# NAD(P)H-dependent FMN reductase LOT6 (LOT6), Saccharomyces cerevisiae

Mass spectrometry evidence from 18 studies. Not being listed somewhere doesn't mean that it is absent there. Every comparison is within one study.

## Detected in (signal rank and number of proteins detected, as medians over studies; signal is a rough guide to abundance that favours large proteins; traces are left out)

cultured cells: #2500 of 3900 (16 studies, middle half 2000 to 2700)

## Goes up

nitrogen limitation (C/N 50) vs carbon limitation, in Saccharomyces cerevisiae chemostat cultures at dilution rate 0.2 per hour: 1.7× (n=2)
nitrogen limitation (C/N 115) vs carbon limitation, in Saccharomyces cerevisiae chemostat cultures at dilution rate 0.2 per hour: 2× (n=2)
37 °C for 60 min vs 25 °C, Hsf1-depleted Msn2/4-deleted cells, in Saccharomyces cerevisiae cells: 3× (n=3)
desiccated and rehydrated soluble fraction vs total lysate, in clarified lysate of Saccharomyces cerevisiae BY4742 cells from log-phase culture: 2.3× (n=3)

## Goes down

two-compartment scale-down system with glucose gradients vs single well-mixed chemostat, in glucose-limited chemostat cultures of Saccharomyces cerevisiae CEN.PK113-7D: 1.7× (n=18)